## Mus musculus Vasodilator-stimulated phosphoprotein (Vasp) [P70460] (entries 1 to 217 of 434)

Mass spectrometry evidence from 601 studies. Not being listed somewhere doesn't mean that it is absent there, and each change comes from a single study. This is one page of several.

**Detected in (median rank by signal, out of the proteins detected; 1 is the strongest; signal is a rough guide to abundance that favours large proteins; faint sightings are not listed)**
- intestinal crypts | #130 of 4100 (1 study)
- monocytic MDSCs | #110 of 1900 (1 study)
- blood myeloid cells | #210 of 6000 (1 study)
- lung neutrophils | #190 of 4000 (2 studies, 120 to 260)
- bone marrow neutrophils | #210 of 3700 (4 studies, 140 to 300)
- natural killer cells | #240 of 4600 (2 studies, 240 to 250)
- induced regulatory T cells | #220 of 3800 (1 study)
- mast cells | #300 of 6600 (1 study)
- splenic red pulp macrophages | #310 of 6400 (1 study)
- pancreatic cancer organoids | #280 of 5100 (1 study)
- spleen T cells | #230 of 3300 (1 study)
- E0771 cells | #320 of 6000 (1 study)
- Hoxb8-derived neutrophils | #270 of 3900 (1 study)
- myeloid-derived suppressor cells | #82 of 340 (1 study)
- marginal zone B cells | #320 of 4900 (1 study)
- splenic marginal zone B cells | #330 of 4900 (1 study)
- blood basophils | #340 of 3700 (1 study)
- pelvis | #450 of 6100 (1 study)
- forearm bone | #460 of 6400 (1 study)
- CD4+ T cells | #460 of 6100 (9 studies, middle half 350 to 590)
- mesangial cells | #350 of 3500 (1 study)
- CD8+ T cells | #510 of 6500 (15 studies, middle half 420 to 810)
- glomeruli | #630 of 9700 (1 study)
- lineage-negative bone marrow cells | #420 of 4000 (1 study)
- cultured microglia | #560 of 7000 (1 study)
- MutuDC cells | #540 of 6400 (1 study)
- naive CD8+ T cells | #470 of 4700 (2 studies, 390 to 540)
- cardiac endothelial cells | #320 of 2100 (1 study)
- thoracic aorta | #470 of 4400 (2 studies)
- cytotoxic T cells | #590 of 6600 (5 studies, 370 to 650)
- spleen B cells | #560 of 5900 (2 studies, 510 to 610)
- J774A.1 cells | #570 of 5900 (1 study)
- splenic CD4+ T cells | #310 of 1700 (1 study)
- RAW264.7 cells | #470 of 3800 (6 studies, 340 to 1000)
- spleen | #600 of 6100 (13 studies, middle half 470 to 700)
- bone marrow-derived dendritic cells | #420 of 2900 (2 studies, 200 to 640)
- naive CD4+ T cells | #460 of 3500 (4 studies, 340 to 750)
- BMA3.1A7 cells | #580 of 5500 (1 study)
- colonic mucus | #310 of 1500 (1 study)
- kidney glomerulus | #750 of 8800 (1 study)
- bEnd.3 cells | #600 of 5300 (2 studies, 500 to 700)
- γδT17 cells | #640 of 6100 (1 study)
- activated B cells | #740 of 7800 (2 studies, 510 to 970)
- stomach | #760 of 7700 (3 studies, 680 to 2200)
- intestinal epithelial cells | #740 of 7300 (1 study)
- Th2 cells | #740 of 7200 (2 studies, 500 to 970)
- liver-recruited macrophages | #590 of 4600 (1 study)
- spinal cord macrophages | #800 of 8400 (1 study)
- alveolar macrophages | #560 of 4000 (1 study)
- osteoclasts | #520 of 3400 (1 study)
- kidney abscess (Mus musculus with Staphylococcus aureus) | #410 of 2100 (1 study)
- aorta | #470 of 2800 (6 studies, 290 to 1000)
- synovial fluid | #400 of 2000 (1 study)
- bone marrow inflammatory monocytes | #750 of 6700 (1 study)
- femur | #570 of 3700 (2 studies, 360 to 770)
- peritoneal exudate cells | #660 of 4700 (1 study)
- small cell lung cancer cells | #730 of 5700 (1 study)
- cardiac outflow tract | #770 of 6200 (1 study)
- bronchoalveolar lavage fluid | #420 of 1900 (2 studies, 360 to 480)
- pancreatic cancer cells | #830 of 7100 (1 study)
- bone marrow monocytes | #630 of 4100 (1 study)
- activated splenocytes | #720 of 5000 (1 study)
- intestine | #890 of 7600 (3 studies, 500 to 1600)
- bone marrow-derived dendritic cells (Mus musculus with Murine coronavirus) | #520 of 2600 (1 study)
- immortalized bone marrow-derived macrophages | #690 of 4400 (5 studies, 490 to 1300)
- hepatocellular carcinoma tumor | #340 of 1100 (1 study)
- Paneth cells | #710 of 4600 (1 study)
- cecal submucosal edema | #480 of 2100 (1 study)
- Paneth cells (Mus musculus with Salmonella enterica) | #730 of 4600 (1 study)
- distal colon | #830 of 6000 (1 study)
- aortic arch | #480 of 1900 (2 studies)
- thymus | #960 of 7800 (3 studies, 910 to 1700)
- lung adenocarcinoma cells | #810 of 5500 (1 study)
- T-cell blasts | #700 of 4100 (1 study)
- calvaria | #740 of 4600 (1 study)
- T cells | #800 of 5100 (4 studies, 370 to 1500)
- cancer-associated fibroblasts | #840 of 5500 (1 study)
- RIL-175 cells | #500 of 1900 (1 study)
- microglia | #890 of 6000 (9 studies, middle half 810 to 1500)
- cecum | #750 of 4200 (1 study)
- bone marrow | #790 of 4400 (4 studies, 390 to 990)
- pericytes | #840 of 5000 (1 study)
- hematopoietic progenitor cells | #1000 of 6600 (1 study)
- dorsal root ganglion macrophages | #540 of 1900 (1 study)
- immortalized macrophages | #730 of 3400 (2 studies, 380 to 1100)
- Ba/F3 cells | #890 of 4900 (3 studies, 770 to 910)
- AML cells | #950 of 5600 (1 study)
- activated CD4+ T cells | #860 of 4600 (2 studies, 790 to 940)
- Hoxb8-derived macrophages | #910 of 5100 (2 studies, 500 to 1300)
- aortic root | #630 of 2400 (1 study)
- lung | #930 of 5400 (20 studies, middle half 680 to 1700)
- intestinal organoids | #860 of 4600 (3 studies, 700 to 1900)
- iKras PDAC cells | #920 of 5100 (1 study)
- colon | #740 of 3300 (12 studies, middle half 680 to 830)
- pre-B cells | #720 of 3000 (2 studies, 630 to 800)
- primary myoblasts | #970 of 5000 (2 studies, 800 to 1100)
- posterior presomitic mesoderm | #1200 of 7400 (1 study)
- activated T cells | #660 of 2300 (1 study)
- colon epithelial cells | #960 of 4700 (5 studies, 780 to 1200)
- colon (Mus musculus with Citrobacter rodentium) | #960 of 4700 (1 study)
- bone marrow-derived macrophages | #920 of 4300 (12 studies, middle half 710 to 1200)
- BV-2 cells | #1100 of 6100 (4 studies, 940 to 1900)
- proximal colon | #1100 of 5900 (1 study)
- peritoneal mast cells | #970 of 4700 (1 study)
- renal proximal tubule cells | #640 of 2000 (1 study)
- tenocytes | #1100 of 6200 (1 study)
- blood progenitor cells | #1300 of 8300 (1 study)
- superior mesenteric artery | #720 of 2400 (1 study)
- jejunum | #1100 of 5400 (3 studies, 1000 to 2300)
- MEF cells | #1100 of 5100 (1 study)
- anterior presomitic mesoderm | #1300 of 7500 (1 study)
- blastocyst | #1000 of 4400 (3 studies, 130 to 2600)
- AML12 cells | #960 of 4100 (3 studies, 710 to 1000)
- glomerular endothelial cells | #960 of 4000 (1 study)
- peritoneal macrophages | #1300 of 6800 (1 study)
- somites | #1300 of 7500 (1 study)
- bone marrow stromal cells | #430 of 800 (1 study)
- saliva | #800 of 2700 (1 study)
- spermatogonia | #1200 of 5900 (2 studies, 910 to 1500)
- preosteoclasts | #1200 of 5600 (1 study)
- B cells | #1200 of 6000 (3 studies, 430 to 3300)
- muscle stem cells | #1200 of 5900 (2 studies, 720 to 1700)
- lung fibroblasts | #1300 of 7100 (1 study)
- Neuro-2a cells | #1100 of 5200 (4 studies, 1100 to 1900)
- glomerulus | #1000 of 4200 (5 studies, 270 to 2300)
- lung tumor | #1100 of 5000 (2 studies, 800 to 1400)
- adipose tissue | #1300 of 6500 (1 study)
- cochlea | #580 of 1300 (1 study)
- forebrain | #1400 of 7600 (1 study)
- embryonic fibroblasts | #1200 of 5300 (24 studies, middle half 1100 to 1600)
- colon epithelium (Mus musculus with Citrobacter rodentium) | #1300 of 6300 (1 study)
- CLU177 cells | #1100 of 4100 (1 study)
- lymph node T cells | #1400 of 7000 (1 study)
- CT26 cells | #790 of 2100 (1 study)
- B16-F10 cells | #1500 of 7400 (1 study)
- gastric epithelial cells | #1100 of 4400 (1 study)
- reprogrammed hepatocytes | #1100 of 3800 (1 study)
- RAW264.7 cells (Mus musculus with Streptococcus suis) | #920 of 2800 (1 study)
- bone marrow pro/pre-B cells | #1100 of 4200 (1 study)
- abscess interface (Mus musculus with Staphylococcus aureus) | #830 of 2200 (1 study)
- kidney medullary cells | #1100 of 4200 (1 study)
- liver sinusoidal endothelial cells | #1400 of 6500 (1 study)
- spinal cord neural stem cells | #1300 of 5400 (1 study)
- bone marrow-derived macrophages (Mus musculus with Mycobacterium avium) | #830 of 2100 (1 study)
- alveolar type 2 cells | #1100 of 3700 (1 study)
- large intestine | #1500 of 7300 (1 study)
- leukemia stem cells | #1400 of 6100 (2 studies, 690 to 2100)
- small intestine | #1400 of 6000 (2 studies, 1300 to 1500)
- macrophages | #1400 of 5500 (2 studies, 1200 to 1600)
- preMegE bone marrow progenitors | #1200 of 4200 (1 study)
- pluripotent stem cells | #1600 of 7000 (1 study)
- MPC3 cells | #950 of 2500 (1 study)
- CGR8 cells | #1500 of 6000 (1 study)
- skin | #1400 of 5500 (2 studies, 1300 to 1500)
- colon enterocytes | #750 of 1500 (1 study)
- LM3 cells | #1500 of 5800 (1 study)
- mammary tumor cells | #1000 of 2800 (2 studies, 840 to 1200)
- brain endothelial cells | #1300 of 4300 (5 studies, 280 to 1800)
- colon absorptive progenitor cells | #810 of 1600 (1 study)
- IMG microglial cells | #1800 of 7700 (2 studies, 1700 to 1800)
- calvarial osteoblasts | #1400 of 4800 (1 study)
- visceral adipose tissue | #1600 of 6300 (2 studies, 1100 to 2100)
- pulmonary artery smooth muscle cells | #940 of 2200 (1 study)
- ML-1 cells | #1700 of 7000 (1 study)
- Hoxb8 progenitor cells | #1400 of 4800 (1 study)
- LLC cells | #1500 of 5500 (1 study)
- lung tumor-derived cells | #870 of 1800 (1 study)
- circle of Willis | #1300 of 4000 (1 study)
- hepatoma cells | #1900 of 8600 (1 study)
- NIH-3T3 cells | #1500 of 4900 (7 studies, 800 to 2600)
- C2C12 myotubes | #1300 of 3700 (4 studies, 740 to 1700)
- gastruloids | #1500 of 5000 (1 study)
- colon crypt stem cells | #850 of 1600 (1 study)
- skin fibroblasts | #1600 of 5400 (1 study)
- subcutaneous adipose tissue | #1700 of 6200 (2 studies, 1300 to 2100)
- ileum (Mus musculus with Schistosoma mansoni) | #700 of 1100 (1 study)
- fibroblasts | #1700 of 6400 (2 studies, 1300 to 2100)
- NCU10K cells | #1300 of 3600 (1 study)
- epididymal white adipose tissue | #1500 of 4800 (5 studies, 1200 to 2000)
- B16 cells | #1600 of 5600 (1 study)
- hematopoietic stem cells | #1500 of 4900 (2 studies, 460 to 2600)
- embryonic stem cells | #1500 of 4900 (26 studies, middle half 1300 to 1700)
- lymph node fibroblastic reticular cells | #1200 of 2800 (1 study)
- diaphragm | #1700 of 6100 (1 study)
- TtT/GF cells | #1000 of 2000 (1 study)
- gonadal white adipocytes | #2000 of 7600 (1 study)
- Hepa 1-6 cells | #1800 of 6100 (2 studies, 1600 to 2000)
- pancreatic epithelial cells | #1700 of 5400 (1 study)
- back skin | #1400 of 3600 (1 study)
- Hoxb8-FL cells | #1200 of 2600 (1 study)
- trachea | #780 of 1100 (1 study)
- tail tendon | #1100 of 2300 (1 study)
- C2C12 cells | #1800 of 6100 (2 studies, 1500 to 2100)
- neuroblastoma tumor | #2200 of 8200 (2 studies, 2000 to 2300)
- podocytes | #1800 of 5500 (2 studies, 1200 to 2400)
- muscle satellite cells | #1300 of 2700 (1 study)
- pancreas | #2200 of 7400 (2 studies, 2100 to 2200)
- neural progenitor cells | #1700 of 4600 (2 studies, 1300 to 2200)
- paw skin | #2100 of 6900 (2 studies)
- ileum | #1000 of 1600 (3 studies, 660 to 1200)
- Purkinje cells | #1300 of 2600 (1 study)
- fetal liver HSPCs | #1600 of 3800 (1 study)
- muscle | #1500 of 3500 (2 studies, 860 to 2200)
- Th17 cells | #1700 of 4600 (2 studies, 800 to 2700)
- cortical GFP-negative cells | #1600 of 3900 (2 studies, 980 to 2300)
- neural stem cells | #1700 of 4000 (3 studies, 1100 to 2600)
- peripheral nerve | #1400 of 2900 (1 study)
- sublingual gland | #1600 of 3900 (1 study)
- ovary | #2300 of 6900 (2 studies, 1500 to 3000)
- skeletal muscle | #2000 of 5600 (4 studies, 1300 to 2900)
- embryo head | #2300 of 7400 (1 study)
- MH22a cells | #2200 of 6300 (1 study)
- preCFU-E bone marrow progenitors | #1900 of 4400 (1 study)
- pancreatic islets | #2200 of 5900 (5 studies, 1400 to 2500)
- dorsal root ganglion | #2500 of 7900 (3 studies, 2400 to 2800)
- lens fiber cells | #1400 of 2400 (1 study)
- reticulocytes | #1400 of 2500 (1 study)